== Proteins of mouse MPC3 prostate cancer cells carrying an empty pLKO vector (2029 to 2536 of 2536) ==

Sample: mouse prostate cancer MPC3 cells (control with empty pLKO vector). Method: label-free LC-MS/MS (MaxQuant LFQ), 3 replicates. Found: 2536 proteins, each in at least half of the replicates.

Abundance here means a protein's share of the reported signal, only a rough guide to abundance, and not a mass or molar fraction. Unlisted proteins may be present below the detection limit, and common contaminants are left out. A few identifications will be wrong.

gene	amount (ppm)	found_in
Sh3glb2	17	2/3
Ccdc25	17	2/3
Qtrt1	17	3/3
Yif1b	17	3/3
Guk1	17	3/3
Cdc16	17	3/3
Prune1	17	3/3
Hexim1	17	3/3
Mrpl39	17	3/3
Atp6ap2	17	3/3
Nfkb1	17	3/3
Smad2	17	3/3
Trmt5	17	3/3
Polr2a	17	3/3
Smarce1	17	3/3
Gnpnat1	17	3/3
Ranbp2	17	3/3
Prpf6	17	3/3
Q9D937	17	2/3
Slirp	17	2/3
Atrx	17	3/3
Mrpl37	17	3/3
Ifrd1	17	3/3
Kif15	17	3/3
Tmem59	17	2/3
Selenof	17	3/3
Rpp30	17	3/3
Mix23	17	2/3
Rwdd4	17	3/3
Dctn3	17	2/3
Dus3l	17	2/3
Ccnt1	17	3/3
Wdr6	16	3/3
Dusp12	16	3/3
Polr2e	16	3/3
Etfdh	16	2/3
Fam114a1	16	3/3
Ttk	16	2/3
Marchf5	16	2/3
Mrpl47	16	3/3
Mtarc2	16	2/3
Ube2j1	16	3/3
Snx7	16	3/3
Pdxk	16	3/3
Axl	16	3/3
Rgs10	16	3/3
Ap3s1	16	3/3
Tst	16	3/3
Nfkb2	16	2/3
Nfic	16	2/3
Cnot10	16	3/3
Ubfd1	16	3/3
Arhgef1	16	3/3
Prpf4	16	3/3
Rnf40	16	3/3
Reps1	16	3/3
Golim4	16	3/3
Shoc2	16	3/3
Snap29	16	3/3
Exoc8	16	3/3
Mrrf	16	3/3
Exoc1	16	2/3
Washc4	16	3/3
Mnat1	16	3/3
Phldb2	15	3/3
Ppil4	15	2/3
Gipc1	15	3/3
Afg3l2	15	3/3
Kctd5	15	3/3
Glmn	15	3/3
Epb41l1	15	3/3
Napg	15	3/3
Kif1b	15	3/3
Sec16a	15	3/3
Ufsp2	15	2/3
Rfc1	15	3/3
Sdc1	15	3/3
Mpst	15	2/3
Fbxo6	15	3/3
Npr3	15	3/3
Ascc3	15	3/3
Fbl	15	2/3
Sdcbp	15	3/3
Galk2	15	3/3
Csnk1a1	15	3/3
Plrg1	15	3/3
Mrps5	15	2/3
Degs1	15	3/3
Mrpl21	15	3/3
Dimt1	15	3/3
Slc27a4	15	3/3
Inf2	15	3/3
Nubp1	15	3/3
Sec14l1	15	2/3
Commd3	15	3/3
Ndufb4	15	2/3
Cwc22	15	3/3
Racgap1	15	3/3
Tbc1d8b	15	3/3
Ctbp1	15	3/3
Stam	15	3/3
Mecr	15	2/3
Pakap	15	3/3
Ociad1	14	3/3
Dock11	14	3/3
Col5a1	14	3/3
Ppp3r1	14	2/3
Rbm14	14	2/3
Fkbp5	14	3/3
Rae1	14	3/3
Cdk18	14	2/3
Pnpt1	14	3/3
Riok2	14	3/3
Mrps2	14	3/3
Sbno1	14	3/3
Rbm10	14	2/3
Luzp1	14	3/3
Tmtc3	14	3/3
Cnn1	14	2/3
Prpsap2	14	3/3
Rab3gap1	14	3/3
Clns1a	14	2/3
Sp1	14	3/3
Ipo11	14	2/3
Iws1	14	3/3
Rabgap1	14	2/3
Ttc39b	14	3/3
Col4a1	14	2/3
Vps36	13	3/3
Trip12	13	3/3
Gtf2e1	13	3/3
Aup1	13	3/3
Qrich1	13	3/3
Pdhx	13	3/3
Urod	13	3/3
Alg5	13	3/3
Mrps31	13	2/3
Gng12	13	3/3
Rtf1	13	3/3
Arl2	13	2/3
Smarca5	13	2/3
Csnk1d	13	3/3
Exosc2	13	3/3
Slc12a2	13	2/3
Ube2g2	13	2/3
Anapc1	13	3/3
Cbfb	13	2/3
Otud4	13	2/3
Scaf8	13	3/3
Pdlim2	13	2/3
Kcmf1	13	3/3
Cst3	13	2/3
Chaf1b	13	3/3
Actr10	13	2/3
Atf1/Creb1	13	2/3
Shc1	13	3/3
Thrap3	13	3/3
Dnajc21	13	3/3
Pdk3	13	2/3
Plcg1	13	3/3
Rad21	13	3/3
Mfap1b/Mfap1a	13	2/3
Pigs	13	3/3
Stxbp3	13	3/3
Cbx5	13	3/3
Ethe1	13	3/3
Gopc	13	3/3
Setd7	13	3/3
Xpot	13	2/3
Cpt2	13	3/3
Tollip	13	3/3
Syap1	13	2/3
Gna11	13	2/3
Ddrgk1	13	3/3
Tbk1	13	3/3
Polb	13	3/3
Sec11a	13	3/3
Tmem165	13	3/3
Clasp2	13	3/3
Sting1	13	3/3
Pxdn	13	3/3
Myadm	13	2/3
Erbin	13	3/3
Mccc2	13	3/3
Elp3	13	3/3
Cnot2	13	3/3
Rabggta	12	3/3
Wipi2	12	3/3
Nhp2	12	3/3
Lsg1	12	3/3
Atp6ap1	12	2/3
Dr1	12	2/3
Vcpip1	12	3/3
Mettl16	12	2/3
Pole3	12	3/3
Mrps22	12	2/3
Cfap36	12	3/3
Carnmt1	12	3/3
Taok1	12	3/3
Cstf1	12	2/3
Cit	12	3/3
Ltbp3	12	2/3
Rabggtb	12	2/3
Cdk5	12	3/3
Fndc3b	12	2/3
Setd3	12	3/3
Aurka	12	3/3
Igf2bp3	12	3/3
P10404	12	3/3
Gfer	12	3/3
Naa35	12	3/3
Coq9	12	3/3
Trip13	12	2/3
Strn4	12	2/3
Stag2	12	3/3
Gtf2b	12	2/3
Ctps2	12	3/3
Abraxas2	12	2/3
Zfr	12	3/3
Rpia	12	3/3
Cert1	12	3/3
Slc7a6	12	2/3
Vamp7	12	2/3
Tbl3	12	3/3
Wdr82	12	3/3
Wapl	12	3/3
Dap	12	2/3
Irf2bp1	12	3/3
Ttf2	11	3/3
Dtymk	11	2/3
Fkbp11	11	3/3
Necap2	11	3/3
Sun2	11	2/3
Prkacb	11	3/3
Prkra	11	3/3
Gga1	11	3/3
Abhd12	11	3/3
Gnl3	11	2/3
Rab12	11	3/3
Shcbp1	11	3/3
Ebp	11	3/3
Abcd3	11	2/3
Golga3	11	3/3
Pcid2	11	2/3
Farp1	11	2/3
Map4k5	11	3/3
Cpt1a	11	3/3
Pfdn5	11	2/3
Pih1d1	11	2/3
Snx4	11	2/3
Stx5	11	2/3
Wwc2	11	2/3
Agfg2	11	3/3
Pex14	11	2/3
Nsrp1	11	3/3
Mrps15	11	3/3
Exosc10	11	3/3
Ak1	11	2/3
Mrpl53	11	2/3
Srsf9	11	3/3
Zfpl1	11	2/3
Eps15	11	3/3
Arfgef1	10	3/3
Gpkow	10	2/3
Swap70	10	2/3
Osbpl3	10	2/3
Phpt1	10	3/3
Glrx	10	2/3
Gclc	10	3/3
Grk2	10	2/3
Acy1	10	2/3
Exosc6	10	2/3
Hspb8	10	2/3
Upf2	10	3/3
Ufc1	10	2/3
Gtf2e2	10	3/3
Tsr2	10	2/3
Slc1a4	10	3/3
Chtf18	10	3/3
Slc4a7	10	3/3
Minpp1	10	3/3
Csk	10	3/3
Adh7	10	2/3
Heatr5b	10	3/3
Ppp1r18	10	3/3
Ca8	10	3/3
Steep1	9.9	3/3
Dapk3	9.9	2/3
Ccna2	9.8	2/3
Prkca	9.8	2/3
Emc4	9.8	2/3
Heatr5a	9.8	3/3
Q91V76	9.7	2/3
Mre11	9.7	3/3
Gdpd1	9.6	3/3
Tmem106b	9.6	2/3
Pus10	9.6	2/3
Plxna1	9.6	3/3
Cog3	9.6	3/3
Fads3	9.5	2/3
Myo9b	9.5	2/3
Acox1	9.4	2/3
Ankrd52	9.4	3/3
Ripor1	9.3	2/3
Lancl2	9.2	2/3
Ctu2	9.2	3/3
Hspbap1	9.2	3/3
Gulp1	9.2	2/3
Matr3	9.2	2/3
Lrrfip2	9.1	2/3
Trappc13	9.1	3/3
Mrpl4	9.1	2/3
Naxd	9.1	2/3
Saal1	9.1	3/3
Gys1	9	2/3
Vps35l	9	2/3
App	9	3/3
Crtap	9	2/3
Git2	9	2/3
Usp19	9	3/3
Rufy1	8.9	2/3
Nid1	8.9	3/3
Fxr2	8.9	3/3
Mrpl14	8.8	3/3
Derl1	8.8	3/3
Hip1	8.8	3/3
Abi3	8.8	2/3
Pqbp1	8.7	3/3
Copg2	8.7	2/3
Them6	8.7	2/3
Ndufs5	8.7	2/3
Snrnp40	8.6	2/3
Rab9a	8.6	2/3
Erap1	8.6	3/3
Ube3c	8.6	2/3
Nrp2	8.6	2/3
Cybc1	8.5	2/3
Ifih1	8.5	2/3
Nacc1	8.5	2/3
Cdc34	8.4	2/3
Ccar2	8.4	2/3
Eefsec	8.4	2/3
Rps6ka4	8.3	2/3
Hnrnpdl	8.3	2/3
Ubr7	8.3	2/3
Txnrd2	8.2	3/3
Nosip	8.2	2/3
Slc25a13	8.2	3/3
Pigt	8.2	2/3
Bcap29	8.1	2/3
Strip1	8.1	2/3
Supv3l1	8.1	3/3
Camk2g	8.1	2/3
Ak3	8.1	2/3
Otud6b	8	2/3
Arhgap5	8	3/3
Ate1	8	3/3
Igf2bp2	8	3/3
Mrpl50	8	2/3
Hnrnpul2	7.9	3/3
Wdr48	7.9	2/3
Vma22	7.9	3/3
Tapbp	7.8	2/3
Mtx2	7.8	2/3
Fez2	7.8	3/3
Nde1	7.8	3/3
Morf4l1	7.8	2/3
Chp1	7.7	2/3
Pik3r1	7.7	2/3
Ccdc51	7.6	3/3
Sel1l	7.6	2/3
Commd2	7.6	2/3
Hdac6	7.5	2/3
Gatad2a	7.5	2/3
Nagpa	7.5	3/3
Trmt6	7.5	2/3
Mon2	7.5	2/3
Hspa13	7.5	2/3
Mrps30	7.5	2/3
Ccdc88a	7.5	2/3
Atg7	7.4	2/3
Rnps1	7.4	3/3
Tatdn1	7.4	3/3
Pip4k2c	7.4	2/3
Ranbp9	7.3	3/3
Vps45	7.3	2/3
Nudt16l1	7.3	3/3
Ppp4r3b	7.3	2/3
Ankle2	7.2	2/3
Llgl1	7.2	3/3
Mrtfa	7.1	3/3
Aga	7.1	2/3
Parg	7.1	3/3
Fbn1	7.1	2/3
Tomm22	7	2/3
Vps53	7	2/3
Larp4b	7	2/3
Gcdh	6.9	3/3
Commd9	6.9	2/3
Map4k4	6.9	2/3
Srp19	6.9	3/3
Trim32	6.9	2/3
Spc25	6.9	2/3
Rabgef1	6.8	3/3
Thada	6.8	3/3
Hacd3	6.8	2/3
Chmp7	6.8	2/3
Oga	6.8	2/3
Asb6	6.8	2/3
Ranbp10	6.8	3/3
Kdm2a	6.7	2/3
Mrpl28	6.7	2/3
Poglut1	6.7	3/3
Isy1	6.6	3/3
Mrpl44	6.6	2/3
Myd88	6.6	2/3
Dnajc1	6.6	2/3
Pip4k2b	6.6	2/3
Exosc9	6.5	2/3
Pofut1	6.5	2/3
Smtn	6.5	2/3
Clcc1	6.5	2/3
FRRS1	6.4	2/3
Pef1	6.4	2/3
Sptlc2	6.4	2/3
Slx9	6.3	2/3
Naf1	6.3	2/3
Lgalsl	6.2	2/3
Mmut	6.2	2/3
Naa30	6.2	2/3
Bub1b	6.2	2/3
Tgfb1i1	6.2	2/3
Adi1	6.2	2/3
Dhrs7b	6.1	3/3
Dbr1	6.1	2/3
Fam177a1	6.1	2/3
Rad51	6.1	2/3
Asap1	6	2/3
Traf2	6	3/3
Mrpl10	6	3/3
Rab8b	6	2/3
Tmem87a	6	2/3
Alkbh3	6	2/3
Mrpl24	5.9	2/3
Q8C3W1	5.9	2/3
Preb	5.8	2/3
Col3a1	5.8	2/3
Pcyt2	5.8	2/3
Stx8	5.7	2/3
Micu2	5.7	2/3
Ube2q1	5.6	2/3
Lemd3	5.6	2/3
Gabpa	5.6	3/3
Lgals9	5.6	2/3
Scfd2	5.4	3/3
Ndufaf5	5.4	2/3
Cc2d1a	5.4	2/3
Znhit6	5.4	2/3
Hmces	5.4	2/3
Wwp2	5.3	2/3
Fech	5.2	2/3
Cdc42se2	5.2	2/3
Ptgfrn	5.2	2/3
Timeless	5.2	2/3
Nelfb	5.2	2/3
Slc25a30	5.2	2/3
Tab1	5	2/3
Arfrp1	4.9	2/3
Cog2	4.9	2/3
Kntc1	4.8	2/3
Plk1	4.8	2/3
Stk10	4.7	2/3
Tipin	4.6	2/3
Gtf3c5	4.6	2/3
Mrpl13	4.6	2/3
Rabep1	4.5	2/3
Acsf2	4.5	2/3
Sympk	4.5	2/3
Tmem126a	4.4	2/3
Mical2	4.4	2/3
Stim1	4.4	2/3
Ovca2	4.3	2/3
Uqcc2	4.2	2/3
Dph6	4.2	2/3
Nup214	4.1	2/3
Wdr74	4.1	2/3
Gnao1	4.1	2/3
Rhot1	4.1	2/3
Ston1	4	2/3
Pdcl	3.8	2/3
Fntb	3.7	2/3
Tubgcp4	3.6	2/3
Ppp1r10	3.5	2/3
Ptpmt1	3.4	2/3
Cmtr1	3.4	2/3
Rchy1	3.3	2/3
Lrch3	3.2	2/3
Nek6	3.2	2/3
Aida	3	2/3
Gbe1	2.9	2/3
Nup85	2.9	2/3
Chka	2.8	2/3
Pank2	2.7	2/3
Pdk1	2.6	2/3
Eya4	2.5	2/3
Noc4l	2.4	2/3
Slc5a3	2.4	2/3
Cdc27	2.1	2/3